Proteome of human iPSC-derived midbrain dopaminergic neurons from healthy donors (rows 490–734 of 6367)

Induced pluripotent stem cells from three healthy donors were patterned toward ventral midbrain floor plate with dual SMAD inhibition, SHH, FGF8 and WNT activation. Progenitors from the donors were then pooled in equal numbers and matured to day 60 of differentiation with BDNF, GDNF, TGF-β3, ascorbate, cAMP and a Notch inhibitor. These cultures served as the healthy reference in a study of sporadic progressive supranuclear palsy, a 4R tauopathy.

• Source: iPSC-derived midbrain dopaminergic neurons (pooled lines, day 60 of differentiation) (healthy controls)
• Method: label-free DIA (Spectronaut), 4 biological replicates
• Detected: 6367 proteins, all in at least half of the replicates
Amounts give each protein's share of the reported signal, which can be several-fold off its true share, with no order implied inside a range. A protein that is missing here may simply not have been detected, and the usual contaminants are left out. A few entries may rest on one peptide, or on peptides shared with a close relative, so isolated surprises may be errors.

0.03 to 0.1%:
• Beta-adducin (ADD2)
• Activator of 90 kDa heat shock protein ATPase homolog 1 (AHSA1)
• Aldo-keto reductase family 1 member B1 (AKR1B1)
• 4-trimethylaminobutyraldehyde dehydrogenase (ALDH9A1)
• Ankyrin-2 (ANK2)
• Annexin A1 (ANXA1)
• AP-2 complex subunit mu (AP2M1)
• DNA repair nuclease/redox regulator APEX1 (APEX1)
• Coatomer subunit delta (ARCN1)
• Rho GTPase-activating protein 1 (ARHGAP1)
• ADP-ribosylation factor-like protein 3 (ARL3)
• Actin-related protein 2/3 complex subunit 1A (ARPC1A)
• Actin-related protein 2/3 complex subunit 5 (ARPC5)
• Acid ceramidase (ASAH1)
• Plasma membrane calcium-transporting ATPase 1 (ATP2B1)
• ATP synthase F(0) complex subunit e, mitochondrial (ATP5ME)
• ATP synthase peripheral stalk subunit F6, mitochondrial (ATP5PF)
• V-type proton ATPase 116 kDa subunit a 1 (ATP6V0A1)
• V-type proton ATPase subunit E 1 (ATP6V1E1)
• Bromodomain adjacent to zinc finger domain protein 1A (BAZ1A)
• Bleomycin hydrolase (BLMH)
• Calretinin (CALB2)
• Calcium/calmodulin-dependent protein kinase type II subunit delta (CAMK2D)
• F-actin-capping protein subunit alpha-2 (CAPZA2)
• Cocaine- and amphetamine-regulated transcript protein (CARTPT)
• Coiled-coil domain-containing protein 83 (CCDC83)
• CD59 glycoprotein (CD59)
• CD81 antigen (CD81)
• Hsp90 co-chaperone Cdc37 (CDC37)
• Charged multivesicular body protein 1b (CHMP1B)
• Chloride intracellular channel protein 4 (CLIC4)
• Clathrin light chain B (CLTB)
• Clusterin (CLU)
• Collagen alpha-2(I) chain (COL1A2)
• Coatomer subunit beta (COPB1)
• Coatomer subunit beta' (COPB2)
• Coronin-1C (CORO1C)
• Cytochrome c oxidase subunit 4 isoform 1, mitochondrial (COX4I1)
• Cytochrome c oxidase subunit 5B, mitochondrial (COX5B)
• Cysteine and glycine-rich protein 1 (CSRP1)
• Catenin alpha-2 (CTNNA2)
• Catenin beta-1 (CTNNB1)
• Dipeptidyl peptidase 1 (CTSC)
• Protein CutA (CUTA)
• NADH-cytochrome b5 reductase 3 (CYB5R3)
• Decorin (DCN)
• Dynactin subunit 1 (DCTN1)
• 2,4-dienoyl-CoA reductase [(3E)-enoyl-CoA-producing], mitochondrial (DECR1)
• Dihydropyrimidinase-related protein 4 (DPYSL4)
• Dynein light chain 2, cytoplasmic (DYNLL2)
• Delta(3,5)-Delta(2,4)-dienoyl-CoA isomerase, mitochondrial (ECH1)
• 116 kDa U5 small nuclear ribonucleoprotein component (EFTUD2)
• Eukaryotic initiation factor 4A-II (EIF4A2)
• Eukaryotic translation initiation factor 4E (EIF4E)
• Band 4.1-like protein 1 (EPB41L1)
• Enhancer of rudimentary homolog (ERH)
• Electron transfer flavoprotein subunit alpha, mitochondrial (ETFA)
• Electron transfer flavoprotein subunit beta (ETFB)
• Protein FAM162A (FAM162A)
• Peptidyl-prolyl cis-trans isomerase FKBP3 (FKBP3)
• Beta-galactosidase (GLB1)
• Glutaminase kidney isoform, mitochondrial (GLS)
• Glia maturation factor beta (GMFB)
• Guanine nucleotide-binding protein G(I)/G(S)/G(O) subunit gamma-2 (GNG2)
• Hydroxyacyl-coenzyme A dehydrogenase, mitochondrial (HADH)
• Trifunctional enzyme subunit beta, mitochondrial (HADHB)
• Hepatoma-derived growth factor (HDGF)
• Hexokinase-1 (HK1)
• Heterogeneous nuclear ribonucleoprotein A3 (HNRNPA3)
• Heterogeneous nuclear ribonucleoprotein D-like (HNRNPDL)
• 3-hydroxyacyl-CoA dehydrogenase type-2 (HSD17B10)
• Inactive hydroxysteroid dehydrogenase-like protein 1 (HSDL1)
• Isopentenyl-diphosphate Delta-isomerase 1 (IDI1)
• Insulin-like growth factor-binding protein 2 (IGFBP2)
• Insulin-like growth factor-binding protein 5 (IGFBP5)
• Interleukin enhancer-binding factor 3 (ILF3)
• Inositol monophosphatase 1 (IMPA1)
• Immunity-related GTPase family Q protein (IRGQ)
• KH domain-containing, RNA-binding, signal transduction-associated protein 1 (KHDRBS1)
• Kinesin heavy chain isoform 5C (KIF5C)
• Keratin, type I cytoskeletal 19 (KRT19)
• Protein ERGIC-53 (LMAN1)
• Vesicular integral-membrane protein VIP36 (LMAN2)
• Lamin-B1 (LMNB1)
• Lamin-B2 (LMNB2)
• Mitogen-activated protein kinase 1 (MAPK1)
• Matrin-3 (MATR3)
• Microtubule cross-linking factor 2 (MTCL2)
• Myotrophin (MTPN)
• Myosin-9 (MYH9)
• Myosin regulatory light chain 12B (MYL12B/MYL12A)
• Nascent polypeptide-associated complex subunit alpha, muscle-specific form (NACA)
• N-acetyl-D-glucosamine kinase (NAGK)
• N-acetylneuraminate-9-phosphate synthase (NANS)
• Nucleosome assembly protein 1-like 4 (NAP1L4)
• Alpha-soluble NSF attachment protein (NAPA)
• Beta-soluble NSF attachment protein (NAPB)
• NAD(P)H-hydrate epimerase (NAXE)
• Nicotinamide N-methyltransferase (NNMT)
• Puromycin-sensitive aminopeptidase (NPEPPS)
• Ornithine aminotransferase, mitochondrial (OAT)
• Obg-like ATPase 1 (OLA1)
• Ubiquitin thioesterase OTUB1 (OTUB1)
• Platelet-activating factor acetylhydrolase IB subunit alpha2 (PAFAH1B2)
• Serine/threonine-protein kinase PAK 3 (PAK3)
• Prenylcysteine oxidase 1 (PCYOX1)
• Programmed cell death protein 5 (PDCD5)
• Pyruvate dehydrogenase E1 component subunit alpha, somatic form, mitochondrial (PDHA1)
• Pyridoxal kinase (PDXK)
• Prefoldin subunit 1 (PFDN1)
• Prefoldin subunit 2 (PFDN2)
• Prefoldin subunit 5 (PFDN5)
• Prefoldin subunit 6 (PFDN6)
• Phosphoglucomutase-1 (PGM1)
• Putative phospholipase B-like 2 (PLBD2)
• Serine/threonine-protein phosphatase PP1-beta catalytic subunit (PPP1CB)
• Serine/threonine-protein phosphatase 2A 56 kDa regulatory subunit delta isoform (PPP2R5D)
• Calcineurin subunit B type 1 (PPP3R1)
• PRA1 family protein 2 (PRAF2)
• Peroxiredoxin-4 (PRDX4)
• DNA-dependent protein kinase catalytic subunit (PRKDC)
• Phosphoserine aminotransferase (PSAT1)
• Proteasome subunit alpha type-5 (PSMA5)
• Proteasome subunit alpha type-7 (PSMA7)
• 26S proteasome regulatory subunit 7 (PSMC2)
• Proteasome activator complex subunit 1 (PSME1)
• Dihydropteridine reductase (QDPR)
• Ras-related protein Rab-11B (RAB11B)
• Ras-related protein Rab-18 (RAB18)
• Ras-related protein Rab-6A (RAB6A)
• Ran-specific GTPase-activating protein (RANBP1)
• Reticulocalbin-2 (RCN2)
• Reticulocalbin-3 (RCN3)
• Rho-related GTP-binding protein RhoC (RHOC)
• Large ribosomal subunit protein uL1 (RPL10A)
• Large ribosomal subunit protein uL14 (RPL23)
• Large ribosomal subunit protein eL27 (RPL27)
• Large ribosomal subunit protein eL31 (RPL31)
• Large ribosomal subunit protein uL6 (RPL9)
• Dolichyl-diphosphooligosaccharide--protein glycosyltransferase subunit 2 (RPN2)
• Small ribosomal subunit protein uS17 (RPS11)
• Small ribosomal subunit protein uS8 (RPS15A)
• Small ribosomal subunit protein uS10 (RPS20)
• Small ribosomal subunit protein eS4, X isoform (RPS4X)
• RuvB-like 2 (RUVBL2)
• Serine--tRNA ligase, cytoplasmic (SARS1)
• Secretory carrier-associated membrane protein 1 (SCAMP1)
• Protein transport protein Sec31A (SEC31A)
• Septin-11 (SEPTIN11)
• Neuronal-specific septin-3 (SEPTIN3)
• Staphylococcal nuclease domain-containing protein 1 (SND1)
• Small nuclear ribonucleoprotein Sm D3 (SNRPD3)
• Superoxide dismutase [Mn], mitochondrial (SOD2)
• Signal peptidase complex subunit 2 (SPCS2)
• Spermidine synthase (SRM)
• Signal recognition particle 14 kDa protein (SRP14)
• Stathmin-2 (STMN2)
• Syntaxin-12 (STX12)
• Activated RNA polymerase II transcriptional coactivator p15 (SUB1)
• Succinate--CoA ligase [ADP-forming] subunit beta, mitochondrial (SUCLA2)
• Succinate--CoA ligase [ADP/GDP-forming] subunit alpha, mitochondrial (SUCLG1)
• Synapsin-1 (SYN1)
• Heterogeneous nuclear ribonucleoprotein Q (SYNCRIP)
• Synaptogyrin-3 (SYNGR3)
• Synaptotagmin-1 (SYT1)
• Synaptotagmin-like protein 2 (SYTL2)
• Transgelin-3 (TAGLN3)
• Protein TFG (TFG)
• Transforming growth factor-beta-induced protein ig-h3 (TGFBI)
• Tyrosine 3-monooxygenase (TH)
• Transmembrane emp24 domain-containing protein 9 (TMED9)
• Mitochondrial import receptor subunit TOM70 (TOMM70)
• Tumor protein D54 (TPD52L2)
• Tubulin alpha-1C chain (TUBA1C)
• Thioredoxin domain-containing protein 17 (TXNDC17)
• Splicing factor U2AF 65 kDa subunit (U2AF2)
• NEDD8-conjugating enzyme Ubc12 (UBE2M)
• Ubiquitin-conjugating enzyme E2 N (UBE2N)
• Ubiquitin carboxyl-terminal hydrolase 14 (USP14)
• Ubiquitin carboxyl-terminal hydrolase 5 (USP5)
• Prefoldin subunit 3 (VBP1)
• Versican core protein (VCAN)
• Vinculin (VCL)
• Vacuolar protein sorting-associated protein VTA1 homolog (VTA1)
• Tryptophan--tRNA ligase, cytoplasmic (WARS1)
• Xaa-Pro aminopeptidase 1 (XPNPEP1)

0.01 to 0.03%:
• Palmitoyl-protein thioesterase ABHD10, mitochondrial (ABHD10)
• Acidic leucine-rich nuclear phosphoprotein 32 family member B (ANP32B)
• AP-2 complex subunit alpha-1 (AP2A1)
• ATP synthase F(0) complex subunit k, mitochondrial (ATP5MK)
• V-type proton ATPase subunit H (ATP6V1H)
• Leukocyte surface antigen CD47 (CD47)
• Chromogranin-A (CHGA)
• UMP-CMP kinase (CMPK1)
• Coatomer subunit gamma-1 (COPG1)
• Cytochrome c oxidase subunit 5A, mitochondrial (COX5A)
• Cellular retinoic acid-binding protein 1 (CRABP1)
• NADH-cytochrome b5 reductase 1 (CYB5R1)
• Cytoplasmic dynein 1 light intermediate chain 1 (DYNC1LI1)
• Band 4.1-like protein 2 (EPB41L2)
• ERO1-like protein alpha (ERO1A)
• S-formylglutathione hydrolase (ESD)
• Peptidyl-prolyl cis-trans isomerase FKBP9 (FKBP9)
• Fibromodulin (FMOD)
• Glutamine amidotransferase-like class 1 domain-containing protein 3, mitochondrial (GATD3)
• Glutaredoxin-3 (GLRX3)
• Trifunctional enzyme subunit alpha, mitochondrial (HADHA)
• Heterogeneous nuclear ribonucleoprotein H2 (HNRNPH2)
• Heat shock 70 kDa protein 4L (HSPA4L)
• Interferon-induced transmembrane protein 3 (IFITM3)
• Microtubule-associated protein 6 (MAP6)
• ATP synthase F(0) complex subunit a (MT-ATP6)
• Asparagine--tRNA ligase, cytoplasmic (NARS1)
• Nck-associated protein 1 (NCKAP1)
• Protein NDRG4 (NDRG4)
• Nucleobindin-1 (NUCB1)
• Nuclear ubiquitous casein and cyclin-dependent kinase substrate 1 (NUCKS1)
• Proliferation-associated protein 2G4 (PA2G4)
• 28 kDa heat- and acid-stable phosphoprotein (PDAP1)
• Phosphatidylinositol transfer protein alpha isoform (PITPNA)
• Procollagen-lysine,2-oxoglutarate 5-dioxygenase 1 (PLOD1)
• Inorganic pyrophosphatase (PPA1)
• Protein arginine N-methyltransferase 1 (PRMT1)
• Proline-rich transmembrane protein 2 (PRRT2)
• Peroxiredoxin-like 2A (PRXL2A)
• Proteasome subunit alpha type-2 (PSMA2)
• Proteasome subunit beta type-7 (PSMB7)
• 26S proteasome regulatory subunit 8 (PSMC5)
• 26S proteasome non-ATPase regulatory subunit 11 (PSMD11)
• 26S proteasome non-ATPase regulatory subunit 4 (PSMD4)
• UV excision repair protein RAD23 homolog B (RAD23B)
• Large ribosomal subunit protein eL15 (RPL15)
• Large ribosomal subunit protein uL30 (RPL7)
• Small ribosomal subunit protein eS8 (RPS8)
• RNA-splicing ligase RtcB homolog (RTCB)
• RNA transcription, translation and transport factor protein (RTRAF)
• Protein transport protein Sec23A (SEC23A)
• Protein SET (SET)
• Clathrin coat assembly protein AP180 (SNAP91)
• Sorting nexin-6 (SNX6)
• Signal peptidase complex subunit 3 (SPCS3)
• TAR DNA-binding protein 43 (TARDBP)
• Transmembrane emp24 domain-containing protein 2 (TMED2)
• Lamina-associated polypeptide 2, isoform alpha (TMPO)
• Tyrosine--tRNA ligase, cytoplasmic (YARS1)